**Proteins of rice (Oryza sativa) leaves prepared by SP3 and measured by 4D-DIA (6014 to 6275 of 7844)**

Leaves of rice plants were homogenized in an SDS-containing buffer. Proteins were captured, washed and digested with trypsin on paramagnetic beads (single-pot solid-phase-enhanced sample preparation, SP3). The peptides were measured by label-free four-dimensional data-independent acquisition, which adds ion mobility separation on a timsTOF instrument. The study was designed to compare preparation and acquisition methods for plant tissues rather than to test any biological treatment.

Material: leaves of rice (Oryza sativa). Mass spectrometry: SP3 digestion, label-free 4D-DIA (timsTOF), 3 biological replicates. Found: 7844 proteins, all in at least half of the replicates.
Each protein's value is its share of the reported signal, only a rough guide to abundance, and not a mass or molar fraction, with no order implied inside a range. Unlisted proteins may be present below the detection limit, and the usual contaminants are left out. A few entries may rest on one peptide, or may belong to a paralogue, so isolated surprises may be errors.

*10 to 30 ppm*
  Cysteine protease ATG4B (ATG4B)
  DNA-damage repair protein DRT111 (B1074C08.8)
  SAP-like protein BP-73 (BP-73)
  Brassinosteroid LRR receptor kinase BRL1 (BRL1)
  Probable calcium-binding protein CML16 (CML16)
  Ubiquinone biosynthesis O-methyltransferase, mitochondrial (COQ3)
  2-methoxy-6-polyprenyl-1,4-benzoquinol methylase, mitochondrial (COQ5)
  NADPH--cytochrome P450 reductase 3 (CPR3)
  Early nodulin-like protein 1 (ENODL1)
  Expansin-like A2 (EXLA2)
  Polycomb group protein FIE1 (FIE2)
  Protein GAMETE CELL DEFECTIVE 1, mitochondrial (GCD1)
  Protein translation factor SUI1 homolog (GOS2)
  Cadmium/zinc-transporting ATPase HMA2 (HMA2)
  23.2 kDa heat shock protein (HSP23.2)
  Protein KTI12 homolog (KTI12)
  Os03g0124300 protein (LOC_Os03g03290)
  Os03g0608700 protein (LOC_Os03g41200)
  Ribosomal 5S rRNA E-loop binding protein Ctc/L25/TL5 containing protein, expressed (LOC_Os03g41612)
  Hsp20/alpha crystallin family protein, expressed (LOC_Os03g45340)
  Cytochrome P450 family protein, expressed (LOC_Os10g08540)
  Expressed protein (LOC_Os10g25200)
  Nucleolar protein, putative, expressed (LOC_Os10g30100)
  Glycosyltransferase (LOC_Os10g30560)
  Beta-D-xylosidase (LOC_Os11g19210)
  Expressed protein (LOC_Os11g19250)
  Retrotransposon protein, putative, Ty1-copia subclass (LOC_Os12g34770)
  Protein mago nashi homolog 1 (MAGO1)
  Peptide methionine sulfoxide reductase B1, chloroplastic (MSRB1)
  Membrane-anchored ubiquitin-fold protein 3 (MUB3)
  Probable protein NAP1 (NAP1)
  Aquaporin NIP2-2 (NIP2-2)
  Metal transporter Nramp2 (NRAMP2)
  C-terminal binding protein (OJ1015F07.3)
  Squalene monooxygenase (OJ1017C11.7)
  Adhesive/proline-rich protein homolog-like protein (OJ1060_D03.124)
  Sulfate transporter (OJ1178_D01.11-1)
  Cytochrome b561 and DOMON domain-containing protein (OJ1191_A10.101)
  Os07g0640100 protein (OJ1340_C08.134)
  Os07g0113700 protein (OJ1513_F02.124)
  Os07g0462700 protein (OJ1634_H04.108)
  Os07g0463400 protein (OJ1634_H04.119)
  Putative 12-oxophytodienoate reductase 13 (OPR13)
  Os01g0104100 protein (Os01g0104100)
  Os01g0148700 protein (Os01g0148700)
  Peroxidase (Os01g0205900)
  Os01g0210600 protein (Os01g0210600)
  Os01g0222500 protein (Os01g0222500)
  ATP-dependent Clp protease proteolytic subunit (Os01g0507900)
  2-oxoglutarate-dependent oxygenase (Os01g0536400)
  peptidylprolyl isomerase (Os01g0562400)
  Glycosyltransferase (Os01g0620300)
  Os01g0706000 protein (Os01g0706000)
  Golgin-84 (Os01g0744400)
  Calcium-binding protein (Os01g0754500)
  Os01g0763300 protein (Os01g0763300)
  BSD protein (Os01g0766600)
  Os01g0803900 protein (Os01g0803900)
  Zinc finger CCCH domain-containing protein 11 (Os01g0834700)
  Os01g0842200 protein (Os01g0842200)
  Hydrolase (Os01g0859200)
  Os01g0861900 protein (Os01g0861900)
  Probable glucuronosyltransferase Os01g0926600 (Os01g0926600)
  Os01g0934700 protein (Os01g0934700)
  Os01g0937900 protein (Os01g0937900)
  Os01g0963300 protein (Os01g0963300)
  Os01g0970900 protein (Os01g0970900)
  Small nuclear ribonucleoprotein E (Os02g0126700)
  Probable histone acetyltransferase HAC-like 1 (Os02g0137500)
  Os02g0162400 protein (Os02g0162400)
  Os02g0167000 protein (Os02g0167000)
  Os02g0327100 protein (Os02g0327100)
  Os02g0454500 protein (Os02g0454500)
  Os02g0503100 protein (Os02g0503100)
  Os02g0596500 protein (Os02g0596500)
  Os02g0666600 protein (Os02g0666600)
  Os02g0674700 protein (Os02g0674700)
  Os02g0702800 protein (Os02g0702800)
  Os02g0724600 protein (Os02g0724600)
  Chromosome structural maintenance protein-like (Os02g0748100)
  Methyltransferase-like (Os02g0750500)
  Os02g0768700 protein (Os02g0768700)
  Os02g0792900 protein (Os02g0792900)
  Actin-related protein 2/3 complex subunit (Os02g0817200)
  Os02g0820700 protein (Os02g0820700)
  Os03g0111200 protein (Os03g0111200)
  Os03g0119300 protein (Os03g0119300)
  4-coumarate--CoA ligase (Os03g0133500)
  Os03g0165300 protein (Os03g0165300)
  Os03g0191100 protein (Os03g0191100)
  Os03g0205000 protein (Os03g0205000)
  Pentatricopeptide repeat-containing protein ATP4 homolog, chloroplastic (Os03g0215900)
  Beta-hexosaminidase (Os03g0219400)
  Os03g0284600 protein (Os03g0284600)
  Probable glucuronosyltransferase Os03g0287800 (Os03g0287800)
  Peroxidase (Os03g0369200)
  Os03g0370250 protein (Os03g0370250)
  Os03g0717000 protein (Os03g0717000)
  Cytochrome b-c1 complex subunit 7 (Os03g0806900)
  Os03g0856500 protein (Os03g0856500)
  tRNA-dihydrouridine(47) synthase [NAD(P)(+)]-like (Os04g0117600)
  Arogenate dehydratase (Os04g0406600)
  COP9 signalosome complex subunit 8 (Os04g0428900)
  OSJNBa0058G03.4 protein (Os04g0444200)
  NAP1-related protein 1 (Os04g0459700)
  Os04g0485200 protein (Os04g0485200)
  Os04g0487300 protein (Os04g0487300)
  Checkpoint protein (Os04g0528400)
  Thioredoxin M2, chloroplastic (Os04g0530600)
  Xyloglucan endotransglucosylase/hydrolase (Os04g0604300)
  OSJNBa0035M09.9 protein (Os04g0606500)
  Methionine aminopeptidase (Os04g0610500)
  Os04g0643000 protein (Os04g0643000)
  OSJNBa0010D21.10 protein (Os04g0648900)
  Os04g0658600 protein (Os04g0658600)
  Os04g0660200 protein (Os04g0660200)
  Os05g0117864 protein (Os05g0117864)
  GDSL lipase/acylhydrolase (Os05g0159200)
  Hexosyltransferase (Os05g0199500)
  Os05g0302600 protein (Os05g0302600)
  Os05g0313500 protein (Os05g0313500)
  Mitochondrial fission 1 protein (Os05g0383000)
  isopentenyl-diphosphate Delta-isomerase (Os05g0413400)
  Phytanoyl-CoA dioxygenase 2 (Os05g0473900)
  Os05g0474500 protein (Os05g0474500)
  Os05g0535900 protein (Os05g0535900)
  Os05g0577700 protein (Os05g0577700)
  Beta-glucuronidase (Os06g0179000)
  Os06g0180000 protein (Os06g0180000)
  Dehydration stress-induced protein (Os06g0221300)
  Peroxidase (Os06g0274800)
  Os06g0282000 protein (Os06g0282000)
  AlphaSNBP(B)-like (Os06g0496000)
  histone deacetylase (Os06g0571100)
  Os06g0607000 protein (Os06g0607000)
  ERD7 protein (Os06g0717100)
  Os06g0724600 protein (Os06g0724600)
  Os07g0126400 protein (Os07g0126400)
  Os07g0436100 protein (Os07g0436100)
  Os07g0458700 protein (Os07g0458700)
  Chalcone--flavanone isomerase (Os07g0571600)
  Os07g0603900 protein (Os07g0603900)
  Transcription elongation factor SPT4 homolog (Os07g0623400)
  RNA pseudouridine synthase 6, chloroplastic (Os07g0660400)
  WD repeat-containing protein 55 (Os07g0660700)
  Os07g0680000 protein (Os07g0680000)
  Os08g0110300 protein (Os08g0110300)
  Non-lysosomal glucosylceramidase (Os08g0111200)
  Zinc finger CCCH domain-containing protein 56 (Os08g0159800)
  Dirigent protein (Os08g0375400)
  Os08g0447200 protein (Os08g0447200)
  Os08g0477800 protein (Os08g0477800)
  ATP synthase subunit d, mitochondrial (Os08g0478200)
  Elongator complex protein 2 (Os08g0493900)
  Inositol 1,4,5-trisphosphate 5-phosphatase (Os08g0524100)
  Transmembrane 9 superfamily member (Os08g0555200)
  Os09g0270900 protein (Os09g0270900)
  Probable protein phosphatase 2C 67 (Os09g0314400)
  Os09g0321900 protein (Os09g0321900)
  Os09g0386400 protein (Os09g0386400)
  Cysteine--tRNA ligase CPS1 homolog, chloroplastic/mitochondrial (Os09g0556500)
  Beta-amylase (Os09g0569200)
  Os10g0497900 protein (Os10g0497900)
  Aldo/keto reductase (Os10g0517400)
  Os10g0548200 protein (Os10g0548200)
  Os10g0577000 protein (Os10g0577000)
  Bis(5'-adenosyl)-triphosphatase (Os11g0120600)
  Os11g0240600 protein (Os11g0240600)
  Acyl carrier protein (Os11g0521500)
  Os11g0571900 protein (Os11g0571900)
  ADP/ATP translocase (Os11g0661300)
  Os12g0131000 protein (Os12g0131000)
  Os12g0162500 protein (Os12g0162500)
  Os12g0171200 protein (Os12g0171200)
  mRNA guanylyltransferase (Os12g0193200)
  Os12g0288400 protein (Os12g0288400)
  Zinc finger CCCH domain-containing protein 66 (Os12g0405100)
  Os12g0535900 protein (Os12g0535900)
  Os12g0621900 protein (Os12g0621900)
  Deoxyhypusine hydroxylase-B (Os12g0626100)
  Os03g0209000 protein (OSJNBa0014O06.16)
  Ethylene-forming enzyme (OSJNBa0042H09.19)
  cyclic pyranopterin monophosphate synthase (OSJNBa0072F16.9)
  Uncharacterized protein (OSJNBb0048D20.2)
  ORMDL2 (OSJNBb0062P14.116-1)
  DDB1- and CUL4-associated factor 13 (OsJ_01046)
  cDNA clone:J023095I15, full insert sequence (OsJ_01574)
  Uncharacterized protein (OsJ_01587)
  RWD domain-containing protein (OsJ_02219)
  Uncharacterized protein (OsJ_02285)
  Fe2OG dioxygenase domain-containing protein (OsJ_02347)
  RRM domain-containing protein (OsJ_02633)
  Symplekin (OsJ_03106)
  Formamidase (OsJ_03566)
  FAD-binding domain-containing protein (OsJ_04439)
  Uncharacterized protein (OsJ_04950)
  Myosin heavy chain (OsJ_07073)
  Uncharacterized protein (OsJ_07543)
  Reverse transcriptase domain-containing protein (OsJ_07651)
  NAB domain-containing protein (OsJ_09072)
  DUF1990 domain-containing protein (OsJ_09107)
  Conserved oligomeric Golgi complex subunit 6 (OsJ_09988)
  CTLH domain-containing protein (OsJ_10057)
  ELMO domain-containing protein (OsJ_10666)
  Peroxidase (OsJ_10775)
  Peroxidase (OsJ_10985)
  Calcineurin-binding protein cabin-1 (OsJ_12147)
  Ankyrin (OsJ_12657)
  Uncharacterized protein (OsJ_13694)
  tRNA (adenine(58)-N(1))-methyltransferase (OsJ_14292)
  Glycosyltransferase N-terminal domain-containing protein (OsJ_14299)
  Uncharacterized protein (OsJ_14503)
  Probable ATP-dependent RNA helicase spindle-E (OsJ_14858)
  Hexosyltransferase (OsJ_15472)
  CWF21 domain-containing protein (OsJ_16101)
  Peroxisome biogenesis protein 22 (OsJ_16268)
  peptidyl-tRNA hydrolase (OsJ_16439)
  Uncharacterized protein (OsJ_16714)
  Uncharacterized protein (OsJ_18492)
  alpha,alpha-trehalose-phosphate synthase (UDP-forming) (OsJ_19222)
  Uncharacterized protein (OsJ_19479)
  Homeodomain-like transcription factor superfamily protein (OsJ_19544)
  Nitrate-induced NOI protein (OsJ_21007)
  Protein kinase domain-containing protein (OsJ_22351)
  Blue copper binding protein-like (OsJ_22688)
  peptidylprolyl isomerase (OsJ_22993)
  Adenosine deaminase domain-containing protein (OsJ_25451)
  Uncharacterized protein (OsJ_26053)
  Uncharacterized protein (OsJ_26619)
  Splicing factor subunit (OsJ_27497)
  Uncharacterized protein (OsJ_28185)
  Fe2OG dioxygenase domain-containing protein (OsJ_29033)
  AB hydrolase-1 domain-containing protein (OsJ_29351)
  Serine aminopeptidase S33 domain-containing protein (OsJ_29965)
  Myosin heavy chain (OsJ_31135)
  Small ribosomal subunit protein bS18c (OsJ_32054)
  Plant heme peroxidase family profile domain-containing protein (OsJ_32286)
  Uncharacterized protein (OsJ_32352)
  F-box domain-containing protein (OsJ_35123)
  RNA cytidine acetyltransferase (OsJ_35372)
  La-related protein 6B (OsJ_35608)
  HMA domain-containing protein (OsJ_35893)
  BAT2 N-terminal domain-containing protein (OsJ_36535)
  Uncharacterized protein (P0461B08.8-1)
  Disease resistance protein RPM1-like (P0473F05.0-3)
  SLL2-S9-protein-like (P0478H03.39)
  Uncharacterized protein (P0544B02.24)
  Tubulin-specific chaperone A (P0643F09.19-1)
  FRIGIDA-like protein (P0666G04.7)
  biotin synthase (P0666G10.131)
  Adenylate kinase isoenzyme 6 homolog (P0710F09.137)
  Probable inorganic phosphate transporter 1-4 (PHT1-4)
  Dehydrin Rab16C (RAB16C)
  Dehydrin Rab25 (RAB25)
  Bowman-Birk type bran trypsin inhibitor (RBBI3.3)
  Replication protein A 70 kDa DNA-binding subunit A (RPA1A)
  Protein RICE SALT SENSITIVE 3 (RSS3)
  Thiamine pyrophosphokinase 3 (TPK3)
  Membrane-associated protein VIPP1, chloroplastic (VIPP1)
  Probable E3 ubiquitin-protein ligase XBOS34 (XBOS34)
  Probable xyloglucan 6-xylosyltransferase 1 (XXT1)
  Photosystem I assembly protein Ycf3 (ycf3)